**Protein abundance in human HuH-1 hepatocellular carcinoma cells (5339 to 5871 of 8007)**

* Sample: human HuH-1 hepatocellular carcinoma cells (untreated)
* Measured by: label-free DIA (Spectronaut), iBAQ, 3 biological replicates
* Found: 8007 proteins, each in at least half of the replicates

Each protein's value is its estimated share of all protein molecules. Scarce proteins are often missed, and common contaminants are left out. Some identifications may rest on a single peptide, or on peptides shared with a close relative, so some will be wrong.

| rank | gene name | amount (ppm) | detected in |
| --- | --- | --- | --- |
| 5339 | NEMP1 | 3.1 | 3/3 |
| 5340 | ABR | 3.1 | 3/3 |
| 5341 | TMEM169 | 3.1 | 3/3 |
| 5342 | QSOX1 | 3.1 | 3/3 |
| 5343 | MPLKIP | 3.1 | 3/3 |
| 5344 | MAN2B1 | 3.1 | 3/3 |
| 5345 | CCNY | 3.1 | 3/3 |
| 5346 | PARG | 3.1 | 3/3 |
| 5347 | ELF1 | 3.1 | 3/3 |
| 5348 | FHL2 | 3.1 | 3/3 |
| 5349 | LPCAT1 | 3.1 | 3/3 |
| 5350 | BCKDHB | 3.1 | 3/3 |
| 5351 | PROS1 | 3.1 | 3/3 |
| 5352 | GTPBP6 | 3.1 | 3/3 |
| 5353 | POLG | 3.1 | 3/3 |
| 5354 | AP3B2 | 3.1 | 3/3 |
| 5355 | SIPA1 | 3.1 | 3/3 |
| 5356 | JADE3 | 3 | 3/3 |
| 5357 | ACTR8 | 3 | 3/3 |
| 5358 | HEATR5B | 3 | 3/3 |
| 5359 | CPLX1 | 3 | 3/3 |
| 5360 | CIT | 3 | 3/3 |
| 5361 | CIR1 | 3 | 3/3 |
| 5362 | SNUPN | 3 | 3/3 |
| 5363 | USP16 | 3 | 3/3 |
| 5364 | CAMLG | 3 | 3/3 |
| 5365 | LPIN2 | 3 | 3/3 |
| 5366 | CCNA2 | 3 | 3/3 |
| 5367 | MED12 | 3 | 3/3 |
| 5368 | SLC22A9 | 3 | 3/3 |
| 5369 | CASC3 | 3 | 3/3 |
| 5370 | RMC1 | 3 | 3/3 |
| 5371 | ARHGEF10L | 3 | 3/3 |
| 5372 | TRAPPC13 | 3 | 3/3 |
| 5373 | MAP3K7 | 3 | 3/3 |
| 5374 | DHX34 | 3 | 3/3 |
| 5375 | TSPAN14 | 3 | 3/3 |
| 5376 | JUND | 3 | 3/3 |
| 5377 | NANP | 3 | 3/3 |
| 5378 | GNG4 | 3 | 3/3 |
| 5379 | PCF11 | 3 | 3/3 |
| 5380 | LGMN | 3 | 3/3 |
| 5381 | SFT2D2 | 3 | 3/3 |
| 5382 | GALNS | 3 | 3/3 |
| 5383 | ABCA6 | 3 | 3/3 |
| 5384 | ATRX | 3 | 3/3 |
| 5385 | SLC17A5 | 3 | 3/3 |
| 5386 | NT5C3B | 3 | 3/3 |
| 5387 | MON1B | 3 | 3/3 |
| 5388 | FBXO6 | 3 | 3/3 |
| 5389 | LRR1 | 3 | 3/3 |
| 5390 | JUN | 3 | 3/3 |
| 5391 | HIRIP3 | 3 | 3/3 |
| 5392 | LRIF1 | 3 | 3/3 |
| 5393 | NF2 | 3 | 3/3 |
| 5394 | RPL22L1 | 3 | 3/3 |
| 5395 | BCL9L | 3 | 3/3 |
| 5396 | CEP85 | 3 | 3/3 |
| 5397 | NCKAP1L | 3 | 3/3 |
| 5398 | ATM | 3 | 3/3 |
| 5399 | RIOK3 | 3 | 3/3 |
| 5400 | RILP | 3 | 3/3 |
| 5401 | BLM | 3 | 3/3 |
| 5402 | CASP9 | 3 | 3/3 |
| 5403 | TYW5 | 2.9 | 3/3 |
| 5404 | ING5 | 2.9 | 3/3 |
| 5405 | ESS2 | 2.9 | 3/3 |
| 5406 | MGAT4B | 2.9 | 3/3 |
| 5407 | BECN1 | 2.9 | 3/3 |
| 5408 | MED30 | 2.9 | 3/3 |
| 5409 | GJB1 | 2.9 | 3/3 |
| 5410 | DIPK2A | 2.9 | 3/3 |
| 5411 | ZMYND11 | 2.9 | 3/3 |
| 5412 | SETDB2 | 2.9 | 3/3 |
| 5413 | HSPA1L | 2.9 | 3/3 |
| 5414 | AS3MT | 2.9 | 3/3 |
| 5415 | PSEN1 | 2.9 | 3/3 |
| 5416 | SMC5 | 2.9 | 3/3 |
| 5417 | ANAPC4 | 2.9 | 3/3 |
| 5418 | LRRC42 | 2.9 | 3/3 |
| 5419 | MLPH | 2.9 | 3/3 |
| 5420 | SIRT1 | 2.9 | 3/3 |
| 5421 | DTNBP1 | 2.9 | 3/3 |
| 5422 | ACSS3 | 2.9 | 3/3 |
| 5423 | INTS8 | 2.9 | 3/3 |
| 5424 | SRGAP1 | 2.9 | 3/3 |
| 5425 | CYTH2 | 2.9 | 3/3 |
| 5426 | ADH1A | 2.9 | 3/3 |
| 5427 | TTI1 | 2.9 | 3/3 |
| 5428 | PHKA2 | 2.9 | 3/3 |
| 5429 | ZNHIT6 | 2.9 | 3/3 |
| 5430 | COBL | 2.9 | 3/3 |
| 5431 | ZCCHC17 | 2.9 | 3/3 |
| 5432 | IPO8 | 2.9 | 3/3 |
| 5433 | NSMCE3 | 2.9 | 3/3 |
| 5434 | ZCRB1 | 2.9 | 3/3 |
| 5435 | FABP6 | 2.9 | 3/3 |
| 5436 | SLC37A4 | 2.9 | 3/3 |
| 5437 | SYNM | 2.9 | 3/3 |
| 5438 | ABAT | 2.9 | 3/3 |
| 5439 | ZFP91 | 2.9 | 3/3 |
| 5440 | TSTD1 | 2.9 | 3/3 |
| 5441 | PTPN6 | 2.9 | 3/3 |
| 5442 | OSBPL10 | 2.9 | 3/3 |
| 5443 | VPS26C | 2.9 | 3/3 |
| 5444 | CPNE2 | 2.9 | 3/3 |
| 5445 | PPP1R9B | 2.9 | 3/3 |
| 5446 | SPECC1L | 2.9 | 3/3 |
| 5447 | ARRDC1 | 2.9 | 3/3 |
| 5448 | RAD51C | 2.9 | 3/3 |
| 5449 | XPNPEP2 | 2.8 | 3/3 |
| 5450 | INTS6 | 2.8 | 3/3 |
| 5451 | ZDHHC5 | 2.8 | 3/3 |
| 5452 | PRMT6 | 2.8 | 3/3 |
| 5453 | MED10 | 2.8 | 3/3 |
| 5454 | SPICE1 | 2.8 | 3/3 |
| 5455 | STXBP4 | 2.8 | 3/3 |
| 5456 | ANAPC16 | 2.8 | 3/3 |
| 5457 | XXYLT1 | 2.8 | 3/3 |
| 5458 | ABITRAM | 2.8 | 3/3 |
| 5459 | SELENOF | 2.8 | 3/3 |
| 5460 | KCTD21 | 2.8 | 3/3 |
| 5461 | NAA16 | 2.8 | 3/3 |
| 5462 | GPAT4 | 2.8 | 3/3 |
| 5463 | ARID1B | 2.8 | 3/3 |
| 5464 | CDK16 | 2.8 | 3/3 |
| 5465 | TBC1D4 | 2.8 | 3/3 |
| 5466 | FANCD2 | 2.8 | 3/3 |
| 5467 | DCAF16 | 2.8 | 3/3 |
| 5468 | CYTH1 | 2.8 | 3/3 |
| 5469 | NKAPD1 | 2.8 | 3/3 |
| 5470 | BMP2K | 2.8 | 3/3 |
| 5471 | GMEB2 | 2.8 | 3/3 |
| 5472 | RBM23 | 2.8 | 3/3 |
| 5473 | CLIC3 | 2.8 | 3/3 |
| 5474 | TGOLN2 | 2.8 | 3/3 |
| 5475 | PEX16 | 2.8 | 3/3 |
| 5476 | PANK2 | 2.8 | 3/3 |
| 5477 | VPS13C | 2.8 | 3/3 |
| 5478 | RELCH | 2.8 | 3/3 |
| 5479 | ZFHX3 | 2.8 | 3/3 |
| 5480 | EHMT1 | 2.8 | 3/3 |
| 5481 | MYLK | 2.8 | 3/3 |
| 5482 | CASP2 | 2.8 | 3/3 |
| 5483 | ZC3H7A | 2.8 | 3/3 |
| 5484 | BORCS5 | 2.8 | 3/3 |
| 5485 | AKAP13 | 2.8 | 3/3 |
| 5486 | SEC14L2 | 2.8 | 3/3 |
| 5487 | ARID2 | 2.8 | 3/3 |
| 5488 | GLIPR1 | 2.8 | 3/3 |
| 5489 | C18orf21 | 2.8 | 3/3 |
| 5490 | EZHIP | 2.8 | 3/3 |
| 5491 | CENPH | 2.8 | 3/3 |
| 5492 | PKMYT1 | 2.8 | 3/3 |
| 5493 | PDK1 | 2.8 | 3/3 |
| 5494 | LRRC8A | 2.8 | 3/3 |
| 5495 | IMPACT | 2.7 | 3/3 |
| 5496 | DGCR8 | 2.7 | 3/3 |
| 5497 | AMPH | 2.7 | 3/3 |
| 5498 | KHNYN | 2.7 | 3/3 |
| 5499 | FARS2 | 2.7 | 3/3 |
| 5500 | NCOA3 | 2.7 | 3/3 |
| 5501 | NIPBL | 2.7 | 3/3 |
| 5502 | DPYSL4 | 2.7 | 3/3 |
| 5503 | SERINC1 | 2.7 | 3/3 |
| 5504 | SLMAP | 2.7 | 3/3 |
| 5505 | MORC3 | 2.7 | 3/3 |
| 5506 | RMND5A | 2.7 | 3/3 |
| 5507 | EIF4ENIF1 | 2.7 | 3/3 |
| 5508 | ULK3 | 2.7 | 3/3 |
| 5509 | NAGA | 2.7 | 3/3 |
| 5510 | ETNPPL | 2.7 | 3/3 |
| 5511 | ICMT | 2.7 | 3/3 |
| 5512 | DTL | 2.7 | 3/3 |
| 5513 | DNAJC25 | 2.7 | 3/3 |
| 5514 | IQSEC1 | 2.7 | 3/3 |
| 5515 | VIPAS39 | 2.7 | 3/3 |
| 5516 | ELMO1 | 2.7 | 3/3 |
| 5517 | ARL2BP | 2.7 | 3/3 |
| 5518 | GDPGP1 | 2.7 | 3/3 |
| 5519 | FNTB | 2.7 | 3/3 |
| 5520 | ABCB4 | 2.7 | 3/3 |
| 5521 | POGLUT3 | 2.7 | 3/3 |
| 5522 | SFXN5 | 2.7 | 3/3 |
| 5523 | GRK6 | 2.7 | 3/3 |
| 5524 | PASD1 | 2.7 | 3/3 |
| 5525 | ATXN3 | 2.7 | 3/3 |
| 5526 | FBXO30 | 2.7 | 3/3 |
| 5527 | TRIM65 | 2.7 | 3/3 |
| 5528 | CMTM7 | 2.7 | 3/3 |
| 5529 | RBCK1 | 2.7 | 3/3 |
| 5530 | DCP2 | 2.7 | 3/3 |
| 5531 | PLPP3 | 2.7 | 3/3 |
| 5532 | COPRS | 2.7 | 3/3 |
| 5533 | ARL6 | 2.7 | 3/3 |
| 5534 | TOMM40L | 2.7 | 3/3 |
| 5535 | C4A | 2.7 | 3/3 |
| 5536 | BCKDK | 2.7 | 3/3 |
| 5537 | RIPOR1 | 2.7 | 3/3 |
| 5538 | CCL15 | 2.7 | 3/3 |
| 5539 | TRPT1 | 2.7 | 3/3 |
| 5540 | ECHDC3 | 2.7 | 3/3 |
| 5541 | HGFAC | 2.7 | 3/3 |
| 5542 | VSIG10L | 2.7 | 3/3 |
| 5543 | MOSPD2 | 2.6 | 3/3 |
| 5544 | POMGNT1 | 2.6 | 3/3 |
| 5545 | GPALPP1 | 2.6 | 3/3 |
| 5546 | PNISR | 2.6 | 3/3 |
| 5547 | METTL8 | 2.6 | 3/3 |
| 5548 | DPP7 | 2.6 | 3/3 |
| 5549 | C9orf50 | 2.6 | 3/3 |
| 5550 | CCDC88A | 2.6 | 3/3 |
| 5551 | TUFT1 | 2.6 | 3/3 |
| 5552 | PBX2 | 2.6 | 3/3 |
| 5553 | CEP170B | 2.6 | 3/3 |
| 5554 | ABCC5 | 2.6 | 3/3 |
| 5555 | RUFY2 | 2.6 | 3/3 |
| 5556 | NCS1 | 2.6 | 3/3 |
| 5557 | AP3M2 | 2.6 | 3/3 |
| 5558 | KCTD1 | 2.6 | 3/3 |
| 5559 | SHKBP1 | 2.6 | 3/3 |
| 5560 | PDE3B | 2.6 | 3/3 |
| 5561 | AKT1 | 2.6 | 3/3 |
| 5562 | DNMT3A | 2.6 | 3/3 |
| 5563 | CAMSAP2 | 2.6 | 3/3 |
| 5564 | SLC7A11 | 2.6 | 3/3 |
| 5565 | SEPTIN6 | 2.6 | 3/3 |
| 5566 | CMTM8 | 2.6 | 3/3 |
| 5567 | CDT1 | 2.6 | 3/3 |
| 5568 | TFAP4 | 2.6 | 3/3 |
| 5569 | NARF | 2.6 | 3/3 |
| 5570 | C19orf12 | 2.6 | 3/3 |
| 5571 | PCTP | 2.6 | 3/3 |
| 5572 | ILRUN | 2.6 | 3/3 |
| 5573 | TRMT10A | 2.6 | 3/3 |
| 5574 | SEC22A | 2.6 | 3/3 |
| 5575 | AKAP9 | 2.6 | 3/3 |
| 5576 | WDR83 | 2.6 | 3/3 |
| 5577 | HUS1 | 2.6 | 3/3 |
| 5578 | MAPT | 2.6 | 3/3 |
| 5579 | NAB2 | 2.6 | 3/3 |
| 5580 | MISP3 | 2.6 | 3/3 |
| 5581 | PISD | 2.6 | 3/3 |
| 5582 | CERS6 | 2.6 | 3/3 |
| 5583 | NAA11 | 2.6 | 2/3 |
| 5584 | UBE2J1 | 2.6 | 3/3 |
| 5585 | XPO4 | 2.6 | 3/3 |
| 5586 | UTP23 | 2.6 | 3/3 |
| 5587 | HTT | 2.6 | 3/3 |
| 5588 | KSR1 | 2.6 | 3/3 |
| 5589 | TNIP1 | 2.6 | 3/3 |
| 5590 | STK38L | 2.6 | 3/3 |
| 5591 | VPS37C | 2.6 | 3/3 |
| 5592 | IGSF8 | 2.5 | 3/3 |
| 5593 | MALT1 | 2.5 | 3/3 |
| 5594 | MED6 | 2.5 | 3/3 |
| 5595 | ARHGEF28 | 2.5 | 3/3 |
| 5596 | BPTF | 2.5 | 3/3 |
| 5597 | BRD7 | 2.5 | 3/3 |
| 5598 | FAT1 | 2.5 | 3/3 |
| 5599 | KIFC3 | 2.5 | 3/3 |
| 5600 | HMGN2 | 2.5 | 3/3 |
| 5601 | RNF220 | 2.5 | 3/3 |
| 5602 | ALKBH7 | 2.5 | 3/3 |
| 5603 | AP1G2 | 2.5 | 3/3 |
| 5604 | CAAP1 | 2.5 | 3/3 |
| 5605 | TMPRSS9 | 2.5 | 3/3 |
| 5606 | ZFAND1 | 2.5 | 3/3 |
| 5607 | GABPB1 | 2.5 | 3/3 |
| 5608 | TDG | 2.5 | 3/3 |
| 5609 | PRCP | 2.5 | 3/3 |
| 5610 | WDR89 | 2.5 | 3/3 |
| 5611 | HMMR | 2.5 | 3/3 |
| 5612 | DNAJB14 | 2.5 | 3/3 |
| 5613 | TAF3 | 2.5 | 3/3 |
| 5614 | RICTOR | 2.5 | 3/3 |
| 5615 | CALCOCO1 | 2.5 | 3/3 |
| 5616 | NSMCE1 | 2.5 | 3/3 |
| 5617 | KXD1 | 2.5 | 3/3 |
| 5618 | VPS39 | 2.5 | 3/3 |
| 5619 | RUSF1 | 2.5 | 3/3 |
| 5620 | PTPRK | 2.5 | 3/3 |
| 5621 | SERPINA3 | 2.5 | 2/3 |
| 5622 | COQ8B | 2.5 | 3/3 |
| 5623 | NAGLU | 2.5 | 3/3 |
| 5624 | SYVN1 | 2.5 | 3/3 |
| 5625 | MTERF4 | 2.5 | 3/3 |
| 5626 | COMMD7 | 2.5 | 3/3 |
| 5627 | TBC1D10A | 2.5 | 3/3 |
| 5628 | RXRB | 2.5 | 3/3 |
| 5629 | ACD | 2.5 | 3/3 |
| 5630 | NEXN | 2.5 | 3/3 |
| 5631 | TASOR2 | 2.5 | 3/3 |
| 5632 | FBXW11 | 2.5 | 3/3 |
| 5633 | MAZ | 2.5 | 3/3 |
| 5634 | GIT2 | 2.5 | 3/3 |
| 5635 | C19orf47 | 2.5 | 3/3 |
| 5636 | CNPY4 | 2.5 | 3/3 |
| 5637 | DPY19L1 | 2.5 | 3/3 |
| 5638 | CEBPE | 2.5 | 2/3 |
| 5639 | GDPD1 | 2.5 | 3/3 |
| 5640 | TMEM126B | 2.5 | 3/3 |
| 5641 | EFR3A | 2.5 | 3/3 |
| 5642 | PHLDB2 | 2.5 | 3/3 |
| 5643 | UNC13B | 2.4 | 3/3 |
| 5644 | IFNGR1 | 2.4 | 3/3 |
| 5645 | P3H2 | 2.4 | 3/3 |
| 5646 | RNASE10 | 2.4 | 3/3 |
| 5647 | LDHD | 2.4 | 3/3 |
| 5648 | BLTP3B | 2.4 | 3/3 |
| 5649 | TIPIN | 2.4 | 3/3 |
| 5650 | NLRP7 | 2.4 | 3/3 |
| 5651 | LDB1 | 2.4 | 3/3 |
| 5652 | BICC1 | 2.4 | 3/3 |
| 5653 | ETFRF1 | 2.4 | 3/3 |
| 5654 | PLEKHA3 | 2.4 | 3/3 |
| 5655 | ZNF217 | 2.4 | 3/3 |
| 5656 | C1GALT1 | 2.4 | 3/3 |
| 5657 | HAUS8 | 2.4 | 3/3 |
| 5658 | AGPAT3 | 2.4 | 3/3 |
| 5659 | KDM1B | 2.4 | 3/3 |
| 5660 | VARS2 | 2.4 | 3/3 |
| 5661 | AMD1 | 2.4 | 3/3 |
| 5662 | CYBC1 | 2.4 | 3/3 |
| 5663 | RINT1 | 2.4 | 3/3 |
| 5664 | FIZ1 | 2.4 | 3/3 |
| 5665 | MEX3D | 2.4 | 3/3 |
| 5666 | TK2 | 2.4 | 3/3 |
| 5667 | ZCCHC10 | 2.4 | 3/3 |
| 5668 | PMS2 | 2.4 | 3/3 |
| 5669 | TXNDC15 | 2.4 | 3/3 |
| 5670 | KANK1 | 2.4 | 3/3 |
| 5671 | RAB3IL1 | 2.4 | 3/3 |
| 5672 | NCAPH2 | 2.4 | 3/3 |
| 5673 | GPATCH8 | 2.4 | 3/3 |
| 5674 | TUT7 | 2.4 | 3/3 |
| 5675 | TWNK | 2.4 | 3/3 |
| 5676 | ATP6V0A2 | 2.4 | 3/3 |
| 5677 | SRGAP2 | 2.4 | 3/3 |
| 5678 | HSD3B7 | 2.4 | 3/3 |
| 5679 | NDE1 | 2.4 | 3/3 |
| 5680 | ASB6 | 2.4 | 3/3 |
| 5681 | LRRK1 | 2.4 | 3/3 |
| 5682 | CLN3 | 2.4 | 3/3 |
| 5683 | PANK3 | 2.4 | 3/3 |
| 5684 | LPCAT3 | 2.4 | 3/3 |
| 5685 | RPAP2 | 2.4 | 3/3 |
| 5686 | CRYBG3 | 2.4 | 3/3 |
| 5687 | NCOA2 | 2.4 | 3/3 |
| 5688 | MIS18A | 2.4 | 3/3 |
| 5689 | TSPAN6 | 2.4 | 3/3 |
| 5690 | ARB2A | 2.4 | 3/3 |
| 5691 | WWP2 | 2.4 | 3/3 |
| 5692 | MANBAL | 2.4 | 3/3 |
| 5693 | MED25 | 2.4 | 3/3 |
| 5694 | BRD9 | 2.4 | 3/3 |
| 5695 | PLCB1 | 2.4 | 3/3 |
| 5696 | INTS10 | 2.4 | 3/3 |
| 5697 | MRM2 | 2.4 | 3/3 |
| 5698 | CDC45 | 2.4 | 3/3 |
| 5699 | MRS2 | 2.4 | 3/3 |
| 5700 | PNPLA2 | 2.4 | 3/3 |
| 5701 | ARL6IP6 | 2.4 | 3/3 |
| 5702 | POSTN | 2.4 | 3/3 |
| 5703 | SASS6 | 2.4 | 3/3 |
| 5704 | ACOT11 | 2.3 | 3/3 |
| 5705 | LHPP | 2.3 | 3/3 |
| 5706 | FAM118B | 2.3 | 3/3 |
| 5707 | TBC1D30 | 2.3 | 3/3 |
| 5708 | PAIP2 | 2.3 | 2/3 |
| 5709 | SUV39H1 | 2.3 | 3/3 |
| 5710 | ALG3 | 2.3 | 3/3 |
| 5711 | CEACAM1 | 2.3 | 3/3 |
| 5712 | HMGXB4 | 2.3 | 3/3 |
| 5713 | FSAF1 | 2.3 | 3/3 |
| 5714 | SLC38A2 | 2.3 | 3/3 |
| 5715 | ZYG11B | 2.3 | 3/3 |
| 5716 | HJURP | 2.3 | 3/3 |
| 5717 | TVP23B | 2.3 | 3/3 |
| 5718 | MT-ND2 | 2.3 | 3/3 |
| 5719 | CPEB4 | 2.3 | 3/3 |
| 5720 | TNFRSF10A | 2.3 | 3/3 |
| 5721 | ANAPC10 | 2.3 | 3/3 |
| 5722 | MAP7D2 | 2.3 | 3/3 |
| 5723 | TMEM222 | 2.3 | 3/3 |
| 5724 | LIN9 | 2.3 | 3/3 |
| 5725 | MAP4K3 | 2.3 | 3/3 |
| 5726 | PATJ | 2.3 | 3/3 |
| 5727 | MYORG | 2.3 | 3/3 |
| 5728 | HCFC2 | 2.3 | 3/3 |
| 5729 | METTL2B | 2.3 | 3/3 |
| 5730 | PRKD2 | 2.3 | 3/3 |
| 5731 | PUS10 | 2.3 | 3/3 |
| 5732 | RNF7 | 2.3 | 3/3 |
| 5733 | BUB1 | 2.3 | 3/3 |
| 5734 | MANEA | 2.3 | 3/3 |
| 5735 | LENG8 | 2.3 | 3/3 |
| 5736 | DEPTOR | 2.3 | 3/3 |
| 5737 | AP4M1 | 2.3 | 3/3 |
| 5738 | MYO1F | 2.3 | 3/3 |
| 5739 | OGFOD3 | 2.3 | 3/3 |
| 5740 | MT-CO1 | 2.3 | 3/3 |
| 5741 | NABP1 | 2.3 | 3/3 |
| 5742 | CDC7 | 2.3 | 3/3 |
| 5743 | GXYLT1 | 2.3 | 3/3 |
| 5744 | PDE5A | 2.3 | 3/3 |
| 5745 | KCTD3 | 2.3 | 3/3 |
| 5746 | ZNF740 | 2.3 | 3/3 |
| 5747 | GTF2H4 | 2.3 | 3/3 |
| 5748 | EDEM3 | 2.3 | 3/3 |
| 5749 | EEF1AKMT2 | 2.3 | 3/3 |
| 5750 | RIPK4 | 2.3 | 3/3 |
| 5751 | FOXP1 | 2.2 | 3/3 |
| 5752 | DIAPH3 | 2.2 | 3/3 |
| 5753 | ANK2 | 2.2 | 3/3 |
| 5754 | GCC1 | 2.2 | 3/3 |
| 5755 | SMPDL3B | 2.2 | 3/3 |
| 5756 | ACP6 | 2.2 | 3/3 |
| 5757 | SHFL | 2.2 | 3/3 |
| 5758 | GIPC2 | 2.2 | 3/3 |
| 5759 | CPTP | 2.2 | 3/3 |
| 5760 | ITFG1 | 2.2 | 3/3 |
| 5761 | CCN2 | 2.2 | 3/3 |
| 5762 | RREB1 | 2.2 | 3/3 |
| 5763 | C1orf174 | 2.2 | 3/3 |
| 5764 | OSCP1 | 2.2 | 2/3 |
| 5765 | KLHDC2 | 2.2 | 3/3 |
| 5766 | NHLRC3 | 2.2 | 3/3 |
| 5767 | ATP2B2 | 2.2 | 3/3 |
| 5768 | EXT1 | 2.2 | 3/3 |
| 5769 | ECE1 | 2.2 | 3/3 |
| 5770 | MEF2D | 2.2 | 3/3 |
| 5771 | KCTD9 | 2.2 | 3/3 |
| 5772 | PLEKHA5 | 2.2 | 3/3 |
| 5773 | MAP3K2 | 2.2 | 3/3 |
| 5774 | BRMS1L | 2.2 | 3/3 |
| 5775 | FAM120B | 2.2 | 3/3 |
| 5776 | PHRF1 | 2.2 | 3/3 |
| 5777 | MAGEB4 | 2.2 | 3/3 |
| 5778 | ITGB1BP2 | 2.2 | 2/3 |
| 5779 | MIB1 | 2.2 | 3/3 |
| 5780 | CETN3 | 2.2 | 3/3 |
| 5781 | TMEM63A | 2.2 | 3/3 |
| 5782 | B4GALT5 | 2.2 | 3/3 |
| 5783 | SDHC | 2.2 | 3/3 |
| 5784 | DDHD2 | 2.2 | 3/3 |
| 5785 | DTWD1 | 2.2 | 3/3 |
| 5786 | DGUOK | 2.2 | 3/3 |
| 5787 | RAB3C | 2.2 | 3/3 |
| 5788 | MTARC1 | 2.2 | 3/3 |
| 5789 | FGF2 | 2.2 | 3/3 |
| 5790 | RUSC1 | 2.2 | 3/3 |
| 5791 | TBC1D20 | 2.2 | 3/3 |
| 5792 | KDM4A | 2.2 | 3/3 |
| 5793 | CYTH3 | 2.2 | 3/3 |
| 5794 | SIRT3 | 2.2 | 3/3 |
| 5795 | SSX2IP | 2.2 | 3/3 |
| 5796 | MAPDA | 2.2 | 3/3 |
| 5797 | HTRA3 | 2.2 | 3/3 |
| 5798 | TRIM14 | 2.2 | 3/3 |
| 5799 | IGFBP4 | 2.2 | 2/3 |
| 5800 | ZNF668 | 2.2 | 3/3 |
| 5801 | ETNK1 | 2.2 | 3/3 |
| 5802 | CENPT | 2.2 | 3/3 |
| 5803 | EHBP1L1 | 2.2 | 3/3 |
| 5804 | MCM3AP | 2.2 | 3/3 |
| 5805 | SLC6A6 | 2.2 | 3/3 |
| 5806 | AP5S1 | 2.1 | 3/3 |
| 5807 | TRAF7 | 2.1 | 3/3 |
| 5808 | SYNE1 | 2.1 | 3/3 |
| 5809 | WIZ | 2.1 | 3/3 |
| 5810 | CCNL1 | 2.1 | 3/3 |
| 5811 | NABP2 | 2.1 | 3/3 |
| 5812 | PTP4A2 | 2.1 | 3/3 |
| 5813 | Q8IZM0 | 2.1 | 2/3 |
| 5814 | DNAJC30 | 2.1 | 3/3 |
| 5815 | KLF5 | 2.1 | 3/3 |
| 5816 | PIAS1 | 2.1 | 3/3 |
| 5817 | VPS41 | 2.1 | 3/3 |
| 5818 | SLC25A46 | 2.1 | 3/3 |
| 5819 | DYNC2I2 | 2.1 | 3/3 |
| 5820 | B4GALT7 | 2.1 | 3/3 |
| 5821 | ZC2HC1A | 2.1 | 3/3 |
| 5822 | MEN1 | 2.1 | 3/3 |
| 5823 | ATP11A | 2.1 | 3/3 |
| 5824 | PEMT | 2.1 | 3/3 |
| 5825 | POLD4 | 2.1 | 3/3 |
| 5826 | HAUS3 | 2.1 | 3/3 |
| 5827 | ASB9 | 2.1 | 3/3 |
| 5828 | MAGED1 | 2.1 | 3/3 |
| 5829 | PRELID1 | 2.1 | 3/3 |
| 5830 | CLYBL | 2.1 | 3/3 |
| 5831 | IPO13 | 2.1 | 3/3 |
| 5832 | PLPP2 | 2.1 | 3/3 |
| 5833 | INSL6 | 2.1 | 2/3 |
| 5834 | RAB4B | 2.1 | 3/3 |
| 5835 | NFX1 | 2.1 | 3/3 |
| 5836 | AGGF1 | 2.1 | 3/3 |
| 5837 | ZNF451 | 2.1 | 3/3 |
| 5838 | RAD54B | 2.1 | 3/3 |
| 5839 | STAT5B | 2.1 | 3/3 |
| 5840 | CXCL16 | 2.1 | 3/3 |
| 5841 | ZNF92 | 2.1 | 3/3 |
| 5842 | HAUS2 | 2.1 | 3/3 |
| 5843 | PLA2G15 | 2.1 | 3/3 |
| 5844 | GORASP1 | 2.1 | 3/3 |
| 5845 | CPM | 2.1 | 3/3 |
| 5846 | EXTL2 | 2.1 | 3/3 |
| 5847 | EIF2AK4 | 2.1 | 3/3 |
| 5848 | MIDEAS | 2.1 | 3/3 |
| 5849 | SAP30L | 2.1 | 2/3 |
| 5850 | IFIT1 | 2.1 | 3/3 |
| 5851 | ZWILCH | 2.1 | 3/3 |
| 5852 | PHETA1 | 2.1 | 3/3 |
| 5853 | SBNO1 | 2.1 | 3/3 |
| 5854 | SDR39U1 | 2.1 | 3/3 |
| 5855 | HSP90AB2P | 2.1 | 3/3 |
| 5856 | SS18 | 2.1 | 3/3 |
| 5857 | PDE4DIP | 2.1 | 3/3 |
| 5858 | YPEL5 | 2.1 | 3/3 |
| 5859 | B3GALT6 | 2.1 | 3/3 |
| 5860 | TOR2A | 2.1 | 3/3 |
| 5861 | GORAB | 2.1 | 3/3 |
| 5862 | ZNF143 | 2.1 | 3/3 |
| 5863 | ADAM15 | 2 | 3/3 |
| 5864 | AP3S2 | 2 | 3/3 |
| 5865 | HIRA | 2 | 3/3 |
| 5866 | NID1 | 2 | 3/3 |
| 5867 | LHFPL2 | 2 | 3/3 |
| 5868 | NEIL3 | 2 | 3/3 |
| 5869 | ERBB2 | 2 | 3/3 |
| 5870 | ENPP4 | 2 | 3/3 |
| 5871 | PIK3AP1 | 2 | 3/3 |